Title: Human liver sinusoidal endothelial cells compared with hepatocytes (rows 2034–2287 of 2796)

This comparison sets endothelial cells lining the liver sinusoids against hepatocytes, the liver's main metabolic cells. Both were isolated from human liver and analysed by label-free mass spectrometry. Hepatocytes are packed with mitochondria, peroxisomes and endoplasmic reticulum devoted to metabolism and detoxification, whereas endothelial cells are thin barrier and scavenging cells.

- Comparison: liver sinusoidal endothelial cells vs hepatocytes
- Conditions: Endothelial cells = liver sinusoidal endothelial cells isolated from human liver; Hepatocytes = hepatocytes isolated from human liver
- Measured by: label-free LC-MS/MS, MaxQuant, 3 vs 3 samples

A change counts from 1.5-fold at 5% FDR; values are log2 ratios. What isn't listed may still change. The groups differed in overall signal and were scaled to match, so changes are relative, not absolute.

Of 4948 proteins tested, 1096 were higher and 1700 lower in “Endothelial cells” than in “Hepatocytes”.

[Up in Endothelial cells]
- GTP-binding nuclear protein Ran (RAN); +1.6
- Progranulin (GRN); +1.6
- V-type proton ATPase subunit B, brain isoform (ATP6V1B2); +1.6
- Vam6/Vps39-like protein (VPS39); +1.6
- Ran-specific GTPase-activating protein (RANBP1); +1.6
- COP9 signalosome complex subunit 3 (COPS3); +1.6
- Dynamin-2 (DNM2); +1.6
- Small nuclear ribonucleoprotein E (SNRPE); +1.6
- Vacuolar protein sorting-associated protein VTA1 homolog (VTA1); +1.6
- Septin-7 (SEPTIN7); +1.6
- Deoxycytidylate deaminase (DCTD); +1.6
- Zinc finger CCCH domain-containing protein 18 (ZC3H18); +1.6
- GTP-binding protein 4 (GTPBP4); +1.6
- WD repeat and FYVE domain-containing protein 1 (WDFY1); +1.6
- T-complex protein 1 subunit delta (CCT4); +1.6
- U5 small nuclear ribonucleoprotein 40 kDa protein (SNRNP40); +1.6
- U3 small nucleolar RNA-associated protein 4 homolog (UTP4); +1.5
- Ras-related GTP-binding protein C (RRAGC); +1.5
- Guanine nucleotide-binding protein G(s) subunit alpha isoforms short (GNAS); +1.5
- Lysosomal acid glucosylceramidase (GBA1); +1.5
- Guanine nucleotide-binding protein G(I)/G(S)/G(O) subunit gamma-12 (GNG12); +1.5
- Nitric oxide synthase-interacting protein (NOSIP); +1.5
- V-type proton ATPase catalytic subunit A (ATP6V1A); +1.5
- Coronin-1C (CORO1C); +1.5
- Cleavage stimulation factor subunit 3 (CSTF3); +1.5
- Alpha-centractin (ACTR1A); +1.5
- Cytoplasmic dynein 1 intermediate chain 2 (DYNC1I2); +1.5
- Interferon-induced transmembrane protein 3 (IFITM3); +1.5
- Dedicator of cytokinesis protein 4 (DOCK4); +1.5
- Pre-mRNA-splicing factor SYF1 (XAB2); +1.5
- Death-inducer obliterator 1 (DIDO1); +1.5
- Coiled-coil domain-containing protein 93 (CCDC93); +1.5
- Selenoprotein H (SELENOH); +1.5
- Protein PRRC2C (PRRC2C); +1.5
- TBC1 domain family member 5 (TBC1D5); +1.5
- RNA cytosine C(5)-methyltransferase NSUN2 (NSUN2); +1.5
- Cysteine--tRNA ligase, cytoplasmic (CARS1); +1.5
- Anaphase-promoting complex subunit 1 (ANAPC1); +1.5
- T-complex protein 1 subunit zeta (CCT6A); +1.5
- WASH complex subunit 4 (WASHC4); +1.5
- Long-chain-fatty-acid--CoA ligase 4 (ACSL4); +1.5
- Arf-GAP domain and FG repeat-containing protein 1 (AGFG1); +1.5
- Activity-dependent neuroprotector homeobox protein (ADNP); +1.5
- GPI-anchor transamidase component GPAA1 (GPAA1); +1.5
- Replication factor C subunit 3 (RFC3); +1.5
- SAP30-binding protein (SAP30BP); +1.5
- Eukaryotic peptide chain release factor GTP-binding subunit ERF3A (GSPT1); +1.5
- RanBP-type and C3HC4-type zinc finger-containing protein 1 (RBCK1); +1.5
- Integrin beta-5 (ITGB5); +1.5
- Protein phosphatase 1 regulatory subunit 12C (PPP1R12C); +1.5
- Rho GTPase-activating protein 1 (ARHGAP1); +1.5
- PEST proteolytic signal-containing nuclear protein (PCNP); +1.5
- Golgin subfamily A member 3 (GOLGA3); +1.5
- Translin (TSN); +1.5
- Nuclear autoantigen Sp-100 (SP100); +1.5
- E3 ubiquitin-protein ligase MGRN1 (MGRN1); +1.5
- Zinc transporter ZIP1 (SLC39A1); +1.5
- U6 snRNA-associated Sm-like protein LSm2 (LSM2); +1.5
- Protein RRP5 homolog (PDCD11); +1.5
- 26S proteasome non-ATPase regulatory subunit 4 (PSMD4); +1.5
- ARF GTPase-activating protein GIT2 (GIT2); +1.5
- Lysophosphatidylcholine acyltransferase 2 (LPCAT2); +1.5
- 28 kDa heat- and acid-stable phosphoprotein (PDAP1); +1.5
- Early endosome antigen 1 (EEA1); +1.5
- Heat shock protein HSP 90-beta (HSP90AB1); +1.5
- Ribosome biogenesis protein BMS1 homolog (BMS1); +1.5
- Importin-5 (IPO5); +1.5
- RNA-binding protein 4 (RBM4); +1.5
- Zinc finger CCCH domain-containing protein 7A (ZC3H7A); +1.5
- Plasma membrane calcium-transporting ATPase 4 (ATP2B4); +1.4
- Protein YIF1B (YIF1B); +1.4
- Ubiquitin carboxyl-terminal hydrolase 39 (USP39); +1.4
- Secretory carrier-associated membrane protein 1 (SCAMP1); +1.4
- Vinculin (VCL); +1.4
- Serine/threonine-protein kinase PAK 2 (PAK2); +1.4
- Serine/arginine-rich splicing factor 4 (SRSF4); +1.4
- Microtubule actin crosslinking factor 1 (MACF1); +1.4
- A-kinase anchor protein 8 (AKAP8); +1.4
- Soluble calcium-activated nucleotidase 1 (CANT1); +1.4
- 5'-3' exoribonuclease 1 (XRN1); +1.4
- T-complex protein 1 subunit theta (CCT8); +1.4
- Vacuolar protein sorting-associated protein 52 homolog (VPS52); +1.4
- BPTF-associated chromatin complex component 1 (BACC1); +1.4
- COP9 signalosome complex subunit 5 (COPS5); +1.4
- Puromycin-sensitive aminopeptidase (NPEPPS); +1.4
- E3 ubiquitin-protein ligase HECTD1 (HECTD1); +1.4
- Sister chromatid cohesion protein PDS5 homolog A (PDS5A); +1.4
- Acyl-CoA 6-desaturase (FADS2); +1.4
- Probable ATP-dependent RNA helicase DDX5 (DDX5); +1.4
- PRA1 family protein 2 (PRAF2); +1.4
- AP-3 complex subunit delta-1 (AP3D1); +1.4
- Importin subunit alpha-3 (KPNA4); +1.4
- Trafficking protein particle complex subunit 8 (TRAPPC8); +1.4
- T-complex protein 1 subunit epsilon (CCT5); +1.4
- E3 ubiquitin-protein ligase TRIP12 (TRIP12); +1.4
- EPM2A-interacting protein 1 (EPM2AIP1); +1.4
- Pogo transposable element with ZNF domain (POGZ); +1.4
- COMM domain-containing protein 8 (COMMD8); +1.4
- DnaJ homolog subfamily C member 13 (DNAJC13); +1.4
- Large subunit GTPase 1 homolog (LSG1); +1.4
- Integrin beta-1 (ITGB1); +1.4
- Cell division cycle protein 16 homolog (CDC16); +1.4
- Heterogeneous nuclear ribonucleoprotein A1 (HNRNPA1/HNRNPA1L2); +1.4
- Heterogeneous nuclear ribonucleoprotein D-like (HNRNPDL); +1.4
- Eukaryotic peptide chain release factor subunit 1 (ETF1); +1.4
- E3 ubiquitin-protein ligase HUWE1 (HUWE1); +1.4
- SNW domain-containing protein 1 (SNW1); +1.4
- Sorting nexin-3 (SNX3); +1.4
- Histidine--tRNA ligase, cytoplasmic (HARS1); +1.4
- Nck-associated protein 1 (NCKAP1); +1.4
- Leukocyte surface antigen CD47 (CD47); +1.3
- Coronin-1B (CORO1B); +1.3
- Barrier-to-autointegration factor (BANF1); +1.3
- Protein NipSnap homolog 2 (NIPSNAP2); +1.3
- Poly(A)-specific ribonuclease PARN (PARN); +1.3
- RalBP1-associated Eps domain-containing protein 1 (REPS1); +1.3
- N-acetylglucosamine-1-phosphodiester alpha-N-acetylglucosaminidase (NAGPA); +1.3
- DNA ligase 3 (LIG3); +1.3
- S-adenosylhomocysteine hydrolase-like protein 1 (AHCYL1); +1.3
- Nuclear pore complex protein Nup153 (NUP153); +1.3
- Ubiquitin carboxyl-terminal hydrolase 7 (USP7); +1.3
- Caprin-1 (CAPRIN1); +1.3
- Serine/threonine-protein phosphatase 2A 65 kDa regulatory subunit A alpha isoform (PPP2R1A); +1.3
- RNA-binding protein RO60 (RO60); +1.3
- Anaphase-promoting complex subunit 2 (ANAPC2); +1.3
- Nuclear migration protein nudC (NUDC); +1.3
- Transformer-2 protein homolog alpha (TRA2A); +1.3

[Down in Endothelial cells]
- GDP-fucose transporter 1 (SLC35C1); -2.3
- Echinoderm microtubule-associated protein-like 4 (EML4); -2.3
- Translocation protein SEC63 homolog (SEC63); -2.3
- UBX domain-containing protein 4 (UBXN4); -2.2
- Coenzyme Q-binding protein COQ10 homolog B, mitochondrial (COQ10B); -2.2
- Mitochondrial fission 1 protein (FIS1); -2.2
- Ubiquitin-associated domain-containing protein 2 (UBAC2); -2.2
- Acyl carrier protein, mitochondrial (NDUFAB1); -2.2
- Ras-related protein Rab-27A (RAB27A); -2.2
- TIR domain-containing adapter molecule 2 (TICAM2/TMED7); -2.2
- Nucleotide sugar transporter SLC35D2 (SLC35D2); -2.2
- Complex III assembly factor LYRM7 (LYRM7); -2.2
- Solute carrier family 25 member 3 (SLC25A3); -2.2
- Endoplasmin (HSP90B1); -2.2
- NADH dehydrogenase [ubiquinone] 1 alpha subcomplex subunit 7 (NDUFA7); -2.2
- Sedoheptulokinase (SHPK); -2.2
- Reticulophagy regulator 3 (RETREG3); -2.2
- Large ribosomal subunit protein mL46 (MRPL46); -2.2
- Protein sel-1 homolog 1 (SEL1L); -2.2
- Dipeptidyl peptidase 4 (DPP4); -2.2
- Lanosterol synthase (LSS); -2.2
- Galectin-3-binding protein (LGALS3BP); -2.2
- Protein phosphatase 1A (PPM1A); -2.2
- Nondiscriminating glutamyl-tRNA synthetase EARS2, mitochondrial (EARS2); -2.2
- Ganglioside-induced differentiation-associated protein 1 (GDAP1); -2.2
- NADH dehydrogenase [ubiquinone] 1 alpha subcomplex subunit 11 (NDUFA11); -2.2
- Protein 4.1 (EPB41); -2.2
- TLC domain-containing protein 1 (TLCD1); -2.2
- Chloride channel CLIC-like protein 1 (CLCC1); -2.2
- Oxygen-dependent coproporphyrinogen-III oxidase, mitochondrial (CPOX); -2.2
- Alpha-ketoglutarate dehydrogenase component 4 (KGD4); -2.2
- Signal recognition particle receptor subunit beta (SRPRB); -2.2
- Signal peptidase complex subunit 2 (SPCS2); -2.2
- Alanine--tRNA ligase, mitochondrial (AARS2); -2.2
- Tryptophan--tRNA ligase, mitochondrial (WARS2); -2.2
- Erlin-1 (ERLIN1); -2.2
- ER degradation-enhancing alpha-mannosidase-like protein 1 (EDEM1); -2.2
- Fibronectin type-III domain-containing protein 3A (FNDC3A); -2.2
- Probable cysteine--tRNA ligase, mitochondrial (CARS2); -2.2
- AP-2 complex subunit beta (AP2B1); -2.2
- MICOS complex subunit MIC13 (MICOS13); -2.2
- Insulin-like growth factor-binding protein 3 receptor (TMEM219); -2.2
- Kinesin light chain 4 (KLC4); -2.2
- Cysteine desulfurase (NFS1); -2.1
- Dol-P-Man:Man(5)GlcNAc(2)-PP-Dol alpha-1,3-mannosyltransferase (ALG3); -2.1
- Metal transporter CNNM3 (CNNM3); -2.1
- Cytochrome c oxidase subunit 6B1 (COX6B1); -2.1
- tRNA (adenine(58)-N(1))-methyltransferase, mitochondrial (TRMT61B); -2.1
- Dynamin-like GTPase OPA1, mitochondrial (OPA1); -2.1
- DGAT1/2-independent enzyme synthesizing storage lipids (TMEM68); -2.1
- Golgi SNAP receptor complex member 1 (GOSR1); -2.1
- Transmembrane emp24 domain-containing protein 4 (TMED4); -2.1
- Receptor expression-enhancing protein 3 (REEP3); -2.1
- NADH dehydrogenase [ubiquinone] 1 alpha subcomplex subunit 12 (NDUFA12); -2.1
- Beta-mannosidase (MANBA); -2.1
- Spermatogenesis-associated protein 20 (SPATA20); -2.1
- Ras-related protein Rap-2c (RAP2C); -2.1
- GEL complex subunit OPTI (RAB5IF/TGIF2); -2.1
- ADP/ATP translocase 2 (SLC25A5); -2.1
- Mannosyl-oligosaccharide glucosidase (MOGS); -2.1
- SH2 domain-containing protein 4A (SH2D4A); -2.1
- NADH-ubiquinone oxidoreductase chain 1 (MT-ND1); -2.1
- Protein PAXX (PAXX); -2.1
- Disks large homolog 1 (DLG1); -2.1
- Dolichyl-diphosphooligosaccharide--protein glycosyltransferase subunit 1 (RPN1); -2.1
- CDK5 regulatory subunit-associated protein 3 (CDK5RAP3); -2.1
- Protein cornichon homolog 1 (CNIH1); -2.1
- DDRGK domain-containing protein 1 (DDRGK1); -2.1
- Nicotinamide/nicotinic acid mononucleotide adenylyltransferase 1 (NMNAT1); -2.1
- [Pyruvate dehydrogenase (acetyl-transferring)] kinase isozyme 3, mitochondrial (PDK3); -2.1
- Peroxisomal membrane protein PEX16 (PEX16); -2.1
- Glutathione hydrolase 7 (GGT7); -2.1
- Signal peptidase complex catalytic subunit SEC11A (SEC11A); -2.1
- Malate dehydrogenase, cytoplasmic (MDH1); -2.1
- ATPase inhibitor, mitochondrial (ATP5IF1); -2.1
- Partitioning defective 3 homolog (PARD3); -2.1
- Cytochrome b-c1 complex subunit 9 (UQCR10); -2.1
- Transmembrane protein 208 (TMEM208); -2.1
- Frataxin, mitochondrial (FXN); -2.1
- Evolutionarily conserved signaling intermediate in Toll pathway, mitochondrial (ECSIT); -2.1
- Protein disulfide isomerase CRELD2 (CRELD2); -2.1
- Sickle tail protein homolog (KIAA1217); -2.1
- Heme-binding protein 1 (HEBP1); -2.1
- Translation initiation factor IF-3, mitochondrial (MTIF3); -2.1
- Phospholipid transfer protein (PLTP); -2.0
- DnaJ homolog subfamily C member 3 (DNAJC3); -2.0
- LYR motif-containing protein 4 (LYRM4); -2.0
- Tapasin-related protein (TAPBPL); -2.0
- Mesencephalic astrocyte-derived neurotrophic factor (MANF); -2.0
- Scavenger receptor class B member 1 (SCARB1); -2.0
- Peroxisomal membrane protein PEX14 (PEX14); -2.0
- AFG1-like ATPase (AFG1L); -2.0
- NADH dehydrogenase [ubiquinone] iron-sulfur protein 7, mitochondrial (NDUFS7); -2.0
- DDB1- and CUL4-associated factor 5 (DCAF5); -2.0
- Transmembrane emp24 domain-containing protein 10 (TMED10); -2.0
- Dolichyl pyrophosphate Glc1Man9GlcNAc2 alpha-1,3-glucosyltransferase (ALG8); -2.0
- Cytochrome c oxidase assembly factor 6 homolog (COA6); -2.0
- NADH-ubiquinone oxidoreductase chain 6 (MT-ND6); -2.0
- Signal recognition particle receptor subunit alpha (SRPRA); -2.0
- SID1 transmembrane family member 2 (SIDT2); -2.0
- Annexin A6 (ANXA6); -2.0
- Calreticulin (CALR); -2.0
- Solute carrier family 35 member C2 (SLC35C2); -2.0
- LIM domain-containing protein 1 (LIMD1); -2.0
- L-fucose kinase (FCSK); -2.0
- UMP-CMP kinase (CMPK1); -2.0
- Phosphatase and actin regulator 4 (PHACTR4); -2.0
- cAMP-dependent protein kinase type II-alpha regulatory subunit (PRKAR2A); -2.0
- GPI ethanolamine phosphate transferase 3, catalytic subunit (PIGO); -2.0
- A-kinase anchor protein 10, mitochondrial (AKAP10); -2.0
- Non-selective voltage-gated ion channel VDAC1 (VDAC1); -2.0
- Protein jagunal homolog 1 (JAGN1); -2.0
- NADH dehydrogenase [ubiquinone] iron-sulfur protein 8, mitochondrial (NDUFS8); -2.0
- CD166 antigen (ALCAM); -2.0
- Metaxin-1 (MTX1); -2.0
- Rho guanine nucleotide exchange factor 40 (ARHGEF40); -2.0
- Nuclear receptor coactivator 2 (NCOA2); -2.0
- N(G),N(G)-dimethylarginine dimethylaminohydrolase 1 (DDAH1); -2.0
- Rho GTPase-activating protein 35 (ARHGAP35); -2.0
- Enoyl-[acyl-carrier-protein] reductase, mitochondrial (MECR); -1.9
- Endoplasmic reticulum chaperone BiP (HSPA5); -1.9
- Glucosidase 2 subunit beta (PRKCSH); -1.9
- Derlin-1 (DERL1); -1.9
- Maestro heat-like repeat-containing protein family member 2A (MROH2A); -1.9
- UDP-N-acetylglucosamine--dolichyl-phosphate N-acetylglucosaminephosphotransferase (DPAGT1); -1.9
- COX assembly mitochondrial protein homolog (CMC1); -1.9
- Protein SCO2 homolog, mitochondrial (SCO2); -1.9